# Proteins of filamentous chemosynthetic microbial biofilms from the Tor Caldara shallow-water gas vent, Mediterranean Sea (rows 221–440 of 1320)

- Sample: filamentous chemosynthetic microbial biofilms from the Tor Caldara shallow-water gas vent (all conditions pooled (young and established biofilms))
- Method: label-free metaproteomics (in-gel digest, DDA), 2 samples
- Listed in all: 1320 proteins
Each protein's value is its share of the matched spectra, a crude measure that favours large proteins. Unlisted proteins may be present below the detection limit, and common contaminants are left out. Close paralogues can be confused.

221. pstB – Phosphate import ATP-binding protein PstB from Hydrogenovibrio crunogenus  1000 ppm
222. Tcr_0544 – Phosphate-binding protein from Hydrogenovibrio crunogenus  1000 ppm
223. HELGO_WM89295 – Nitrate ABC transporter, nitrate-binding protein  1000 ppm
224. glyQ – Glycine--tRNA ligase alpha subunit  1000 ppm
225. atpA – ATP synthase subunit alpha from Sulfurovum sp.  1000 ppm
226. HELGO_WM24916 – Rpn family recombination-promoting nuclease/putative transposase  1000 ppm
227. psbC – Photosystem II CP43 reaction center protein from Cylindrotheca closterium  1000 ppm
228. thiG – Thiazole synthase  1000 ppm
229. HELGO_WM46813 – Peptidoglycan binding-like domain-containing protein  1000 ppm
230. HELGO_WM29510 – SPOR domain-containing protein  1000 ppm
231. GUITHDRAFT_96974 – Tubulin beta chain from Guillardia theta  1000 ppm
232. HELGO_WM29272 – Nitrate ABC transporter, nitrate-binding protein  1000 ppm
233. HELGO_WM8861 – Dissimilatory sulfite reductase, alpha subunit (EC)  1000 ppm
234. HELGO_WM12818 – Pyruvate dehydrogenase E1 component  1000 ppm
235. HELGO_WM26091 – Glyceraldehyde-3-phosphate dehydrogenase  1000 ppm
236. argS – Arginine--tRNA ligase  1000 ppm
237. HELGO_WM5273 – Sulfide dehydrogenase [flavocytochrome C] flavoprotein chain (EC)  990 ppm
238. HELGO_WM5673 – Nickel-dependent superoxide dismutase  990 ppm
239. rplA – Large ribosomal subunit protein uL1  990 ppm
240. rpsE – Small ribosomal subunit protein uS5  980 ppm
241. CYCCA115_LOCUS9461 – Glyceraldehyde-3-phosphate dehydrogenase from Cylindrotheca closterium  980 ppm
242. HELGO_WM4733 – Reverse transcriptase  980 ppm
243. HELGO_WM7193 – Homoserine dehydrogenase  970 ppm
244. rnj – Ribonuclease J  960 ppm
245. HELGO_WM13603 – Iron-sulfur cluster carrier protein  960 ppm
246. HELGO_WM17147 – Threonine synthase  960 ppm
247. rbcS – Multifunctional fusion protein from Cylindrotheca closterium  960 ppm
248. HELGO_WM7376 – Aspartate aminotransferase (EC)  960 ppm
249. pyrG – CTP synthase  950 ppm
250. HELGO_WM20578 – Sulfate adenylyltransferase subunit 2 (EC)  950 ppm
251. prs – Ribose-phosphate pyrophosphokinase  950 ppm
252. HELGO_WM73230 – dTDP-glucose 4,6-dehydratase  950 ppm
253. HELGO_WM9181 – Similarity with glutathionylspermidine synthase (EC, group 2)  940 ppm
254. HELGO_WM729 – Superoxide dismutase  940 ppm
255. HELGO_WM7205 – Peptidyl-prolyl cis-trans isomerase PpiD  930 ppm
256. glyA – Serine hydroxymethyltransferase from Sulfurovum sp.  930 ppm
257. HELGO_WM16740 – Biopolymer transport protein ExbD/TolR  930 ppm
258. HELGO_WM52646 – Carbon monoxide dehydrogenase  930 ppm
259. HELGO_WM9357 – Sulfide dehydrogenase [flavocytochrome C] flavoprotein chain (EC)  920 ppm
260. HELGO_WM601 – Glucose-1-phosphate thymidylyltransferase  920 ppm
261. nusA – Transcription termination/antitermination protein NusA  920 ppm
262. ilvE – Branched-chain-amino-acid aminotransferase  920 ppm
263. HELGO_WM12655 – UvrABC system protein A  910 ppm
264. HELGO_WM22925 – Chromosome initiation inhibitor  910 ppm
265. HELGO_WM15993 – Aspartate aminotransferase (EC)  910 ppm
266. HELGO_WM35960 – Delta-aminolevulinic acid dehydratase  910 ppm
267. HELGO_WM58146 – transketolase  900 ppm
268. HELGO_WM11371 – Heat shock protein Hsp20  900 ppm
269. HELGO_WM23559 – Glutamine ABC transporter, periplasmic glutamine-binding protein  890 ppm
270. HELGO_WM6222 – Acetylornithine aminotransferase (EC)  890 ppm
271. HELGO_WM11861 – Oligosaccharyltransferase PglB (EC)  890 ppm
272. HELGO_WM26835 – Dissimilatory sulfite reductase, beta subunit (EC)  890 ppm
273. rho – Transcription termination factor Rho  890 ppm
274. HELGO_WM42640 – Cytochrome c551 peroxidase (EC)  880 ppm
275. HELGO_WM9834 – Chaperone protein ClpB  880 ppm
276. HELGO_WM76003 – Enoyl-[acyl-carrier-protein] reductase  880 ppm
277. HELGO_WM17250 – HtrA protease/chaperone protein / Serine protease (Protease DO) (EC)  880 ppm
278. HELGO_WM9768 – Porin  880 ppm
279. HELGO_WM1262 – C4-type zinc ribbon domain-containing protein  870 ppm
280. Tcr_0536 – Glutamine synthetase from Hydrogenovibrio crunogenus  870 ppm
281. CYCCA115_LOCUS8538 – ATP synthase subunit alpha from Cylindrotheca closterium  860 ppm
282. HELGO_WM1476 – Septum site-determining protein MinD  860 ppm
283. HELGO_WM23683 – carboxypeptidase T  860 ppm
284. purF – Amidophosphoribosyltransferase  860 ppm
285. HELGO_WM2301 – Thioredoxin  850 ppm
286. HELGO_WM18311 – UDP-4-amino-4-deoxy-L-arabinose--oxoglutarate aminotransferase (EC)  840 ppm
287. HELGO_WM61806 – ribulose-bisphosphate carboxylase  840 ppm
288. glmS – Glutamine--fructose-6-phosphate aminotransferase [isomerizing]  840 ppm
289. HELGO_WM17606 – Peptidoglycan-binding domain 1  840 ppm
290. lysS – Lysine--tRNA ligase from Hydrogenovibrio crunogenus  830 ppm
291. HELGO_WM17080 – Pyruvate:ferredoxin oxidoreductase, alpha subunit (EC)  830 ppm
292. HELGO_WM6283 – Peptidyl-prolyl cis-trans isomerase PpiD (EC)  830 ppm
293. HELGO_WM7173 – 3-oxoacyl-[acyl-carrier-protein] reductase  820 ppm
294. HELGO_WM27303 – Glucose-6-phosphate isomerase  820 ppm
295. HELGO_WM8814 – cysteine desulfurase  820 ppm
296. gpmI – 2,3-bisphosphoglycerate-independent phosphoglycerate mutase  820 ppm
297. ychF – Ribosome-binding ATPase YchF  820 ppm
298. fabZ – 3-hydroxyacyl-[acyl-carrier-protein] dehydratase FabZ  820 ppm
299. tuf – Elongation factor Tu from Cereibacter sphaeroides  820 ppm
300. Alvin_1880 – Nitrogenase protein alpha chain from Allochromatium vinosum  820 ppm, seen in 1 of 2
301. HELGO_WM52495 – ATPase, AAA family  810 ppm
302. HELGO_WM1506 – UDP-glucose dehydrogenase (EC)  810 ppm
303. HELGO_WM4559 – Porin  810 ppm
304. psbD – Photosystem II D2 protein from Cylindrotheca closterium  810 ppm
305. HELGO_WM12641 – Outer membrane lipoprotein Blc  800 ppm
306. HELGO_WM34154 – Single-stranded DNA-binding protein  800 ppm
307. HELGO_WM13436 – Alanine--tRNA ligase  800 ppm
308. HELGO_WM5211 – Sensory/regulatory protein RpfC  800 ppm
309. rpsH – Small ribosomal subunit protein uS8 from Hydrogenovibrio crunogenus  800 ppm
310. HELGO_WM8162 – Quinolinate synthase  790 ppm
311. glmM – Phosphoglucosamine mutase  790 ppm
312. HELGO_WM28064 – UTP--glucose-1-phosphate uridylyltransferase  790 ppm
313. rpsJ – Small ribosomal subunit protein uS10 from Sulfurimonas denitrificans  790 ppm
314. HELGO_WM39648 – Cytochrome c-type biogenesis protein DsbD, protein-disulfide reductase (EC)  790 ppm
315. HELGO_WM3115 – cytochrome-c oxidase  780 ppm
316. HELGO_WM2483 – Acetolactate synthase  780 ppm
317. rho – Transcription termination factor Rho from Hydrogenovibrio crunogenus  780 ppm
318. gltX – Glutamate--tRNA ligase  780 ppm
319. sucC – Succinate--CoA ligase [ADP-forming] subunit beta from Sulfurimonas denitrificans  780 ppm
320. HELGO_WM47182 – Iron-sulfur cluster assembly ATPase protein SufC  780 ppm
321. HELGO_WM20169 – Uncharacterized protein  780 ppm
322. HELGO_WM62715 – Malate dehydrogenase (EC)  770 ppm
323. lysS – Lysine--tRNA ligase  770 ppm
324. HELGO_WM19373 – Translation elongation factor LepA  770 ppm
325. pgk – Phosphoglycerate kinase from Hydrogenovibrio crunogenus  770 ppm
326. rplJ – Large ribosomal subunit protein uL10  770 ppm
327. HELGO_WM13061 – Ubiquinol cytochrome C oxidoreductase, cytochrome C1 subunit  760 ppm
328. HELGO_WM26786 – Cys regulon transcriptional activator CysB  760 ppm
329. HELGO_WM12819 – Acetyltransferase component of pyruvate dehydrogenase complex  760 ppm
330. HELGO_WM40745 – Argininosuccinate synthase (EC)  760 ppm
331. HELGO_WM30907 – 30S ribosomal protein S1  760 ppm
332. HELGO_WM23410 – peptidylprolyl isomerase  750 ppm
333. HELGO_WM41554 – Aminopeptidase N  750 ppm
334. HELGO_WM6074 – Porin domain-containing protein  740 ppm
335. HELGO_WM25354 – Possible two-component regulator  740 ppm
336. HELGO_WM5457 – Protein containing domains DUF404, DUF407  740 ppm
337. HELGO_WM16738 – Uncharacterized protein  730 ppm
338. HELGO_WM26952 – ATP synthase beta chain (EC)  730 ppm
339. Tcr_1387 – Thioredoxin peroxidase from Hydrogenovibrio crunogenus  720 ppm
340. pheT – Phenylalanine--tRNA ligase beta subunit  720 ppm
341. Alvin_0312 – Fructose-1,6-bisphosphate aldolase from Allochromatium vinosum  720 ppm
342. HELGO_WM34408 – Elongation factor Ts  720 ppm
343. rpsO – Small ribosomal subunit protein uS15  720 ppm
344. clpP – ATP-dependent Clp protease proteolytic subunit  720 ppm
345. rplW – Large ribosomal subunit protein uL23  720 ppm
346. HELGO_WM3128 – Type cbb3 cytochrome oxidase biogenesis protein CcoG, involved in Cu oxidation  710 ppm
347. ilvD – Dihydroxy-acid dehydratase from Sulfurovum sp.  710 ppm
348. HELGO_WM4694 – TolB protein, periplasmic protein involved in the tonb-independent uptake of group A colicins  710 ppm
349. ftsH – ATP-dependent zinc metalloprotease FtsH  710 ppm
350. HELGO_WM22104 – DnaJ-class molecular chaperone CbpA  700 ppm
351. leuC – 3-isopropylmalate dehydratase large subunit  700 ppm
352. N4J17_10145 – PstS family phosphate ABC transporter substrate-binding protein from Methylococcus capsulatus  700 ppm
353. HELGO_WM4690 – Chaperone protein DnaK  700 ppm
354. HELGO_WM15199 – Zinc protease  700 ppm
355. HELGO_WM25538 – Large ribosomal subunit protein uL4  700 ppm
356. HELGO_WM3843 – ferredoxin:thioredoxin reductase  700 ppm
357. HELGO_WM7394 – Succinate dehydrogenase flavoprotein subunit (EC)  690 ppm
358. HELGO_WM8910 – Ubiquinol-cytochrome C reductase iron-sulfur subunit (EC)  680 ppm
359. dapB – 4-hydroxy-tetrahydrodipicolinate reductase  680 ppm
360. CYCCA115_LOCUS15173 – Glyceraldehyde 3-phosphate dehydrogenase NAD(P) binding domain-containing protein from Cylindrotheca closterium  680 ppm
361. HELGO_WM3118 – Cytochrome c oxidase subunit CcoP (EC)  670 ppm
362. prfA – Peptide chain release factor 1  660 ppm
363. HELGO_WM11836 – Sucrose phosphorylase (EC)  660 ppm
364. HELGO_WM6670 – Integral membrane zinc-metalloprotease  660 ppm
365. HELGO_WM8969 – Type II secretion system core protein G  660 ppm
366. HELGO_WM1795 – Fructose-bisphosphate aldolase  650 ppm
367. gatB – Aspartyl/glutamyl-tRNA(Asn/Gln) amidotransferase subunit B  650 ppm
368. HELGO_WM16717 – Fe-S-cluster-containing hydrogenase components 1  650 ppm
369. HELGO_WM7359 – Uncharacterized protein  650 ppm
370. pnp – Polyribonucleotide nucleotidyltransferase  650 ppm
371. HELGO_WM52204 – Thioredoxin reductase  640 ppm
372. lon – Lon protease  640 ppm
373. fusA – Elongation factor G from Sulfurovum sp.  640 ppm
374. HELGO_WM10216 – Two-component regulator  640 ppm
375. HELGO_WM9155 – DUF3450 domain-containing protein  640 ppm
376. Tcr_1499 – Nitrogen regulatory protein P-II (GlnB, GlnK) from Hydrogenovibrio crunogenus  640 ppm
377. HELGO_WM8866 – Sulfurtransferase  630 ppm
378. HELGO_WM12625 – hydroxymethylpyrimidine kinase  620 ppm
379. CYCCA115_LOCUS17494 – Ubiquitin-like domain-containing protein from Cylindrotheca closterium  620 ppm
380. Suden_0571 – ATP-dependent citrate lyase alpha subunit from Sulfurimonas denitrificans  620 ppm
381. trpB – Tryptophan synthase beta chain  620 ppm
382. HELGO_WM19160 – D-amino-acid oxidase  620 ppm
383. HELGO_WM29653 – Succinate dehydrogenase cytochrome b subunit  620 ppm
384. HELGO_WM26451 – Glutamate synthase  620 ppm
385. HELGO_WM31583 – DNA-directed RNA polymerase  620 ppm
386. HELGO_WM8313 – Nitrogen regulatory protein P-II  620 ppm
387. rpoC – DNA-directed RNA polymerase subunit beta' from Sulfurovum sp.  620 ppm
388. HELGO_WM19684 – Pyruvate carboxylase subunit B (Biotin-containing) (EC)  620 ppm
389. aroC – Chorismate synthase  620 ppm
390. accA – Acetyl-coenzyme A carboxylase carboxyl transferase subunit alpha  620 ppm
391. HELGO_WM5331 – Acetolactate synthase  620 ppm
392. glyA – Serine hydroxymethyltransferase from Hydrogenovibrio crunogenus  620 ppm
393. HELGO_WM28829 – Acetolactate synthase small subunit  610 ppm
394. HELGO_WM4270 – Pyruvate carboxylase subunit B (Biotin-containing) (EC)  610 ppm
395. purD – Phosphoribosylamine--glycine ligase  610 ppm
396. HELGO_WM18431 – Rhodanese domain-containing protein  610 ppm
397. bipA – Large ribosomal subunit assembly factor BipA from Methylococcus capsulatus  610 ppm
398. gyrB – DNA gyrase subunit B from Hydrogenovibrio crunogenus  610 ppm, seen in 1 of 2
399. rplS – Large ribosomal subunit protein bL19  600 ppm
400. HELGO_WM5415 – Autoinducer 2 (AI-2) kinase LsrK (EC)  600 ppm
401. HELGO_WM9786 – Ferrous iron transport protein B  600 ppm
402. atpH – ATP synthase subunit delta  600 ppm
403. ilvC – Ketol-acid reductoisomerase (NADP(+)) from Methylococcus capsulatus  600 ppm
404. HELGO_WM3923 – DNA-binding protein HU-beta  600 ppm
405. psaB – Photosystem I P700 chlorophyll a apoprotein A2 from Cylindrotheca closterium  600 ppm
406. HELGO_WM32836 – dTDP-glucose 4,6-dehydratase (EC)  600 ppm
407. HELGO_WM23312 – Rhodanese domain-containing protein  590 ppm
408. HELGO_WM3990 – Uncharacterized protein  590 ppm
409. HELGO_WM2366 – Serine protease identified by sequence similarity putative ORF located using Blastx/Glimmer  590 ppm
410. atpA – ATP synthase subunit alpha, chloroplastic from Cylindrotheca closterium  590 ppm
411. HELGO_WM39152 – Putative peroxiredoxin bcp  590 ppm
412. HELGO_WM31373 – Cytosol aminopeptidase PepA (EC)  590 ppm
413. HELGO_WM4442 – Ribonucleoside-diphosphate reductase  590 ppm
414. clpB – Chaperone protein ClpB from Hydrogenovibrio crunogenus  590 ppm, seen in 1 of 2
415. HELGO_WM9862 – 5'-nucleotidase (EC)  580 ppm
416. HELGO_WM3155 – Thioredoxin-like fold domain-containing protein  580 ppm
417. cbbL2 – Ribulose bisphosphate carboxylase large chain 2 from Allochromatium vinosum  580 ppm
418. iscS – Cysteine desulfurase IscS  580 ppm
419. HELGO_WM14992 – Cyanate ABC transporter, permease protein  580 ppm
420. gmd – GDP-mannose 4,6-dehydratase from Sulfurimonas denitrificans  580 ppm
421. HELGO_WM39279 – Dihydroxy-acid dehydratase  570 ppm
422. HELGO_WM22021 – Aldehyde dehydrogenase (EC)  570 ppm
423. HELGO_WM22050 – Thioredoxin reductase (EC)  570 ppm
424. HELGO_WM6489 – 50S ribosomal protein L25  560 ppm
425. HELGO_WM2276 – Multimodular transpeptidase-transglycosylase )  550 ppm
426. HELGO_WM5146 – histidine kinase  550 ppm
427. nuoB – NADH-quinone oxidoreductase subunit B  550 ppm
428. HELGO_WM47685 – ATP-dependent protease HslV (EC)  550 ppm
429. HELGO_WM16473 – Ubiquinol-cytochrome C reductase iron-sulfur subunit (EC)  550 ppm
430. HELGO_WM39287 – Malonyl CoA-acyl carrier protein transacylase  550 ppm
431. pyrE – Orotate phosphoribosyltransferase  550 ppm
432. HELGO_WM3092 – RND multidrug efflux transporter Acriflavin resistance protein  550 ppm
433. Tcr_1180 – Histone-like DNA-binding protein from Hydrogenovibrio crunogenus  550 ppm
434. HELGO_WM5573 – UDP-N-acetylglucosamine 2-epimerase (non-hydrolyzing)  550 ppm
435. recA – Protein RecA from Hydrogenovibrio crunogenus  550 ppm
436. HELGO_WM39482 – Nucleotide-binding protein HELGO_WM39482  540 ppm
437. ribB – 3,4-dihydroxy-2-butanone 4-phosphate synthase  530 ppm
438. psbA – Photosystem II protein D1 from Cylindrotheca closterium  530 ppm
439. HELGO_WM6137 – isocitrate dehydrogenase (NADP(+))  530 ppm
440. HELGO_WM35809 – AAA-ATPase-like domain-containing protein  530 ppm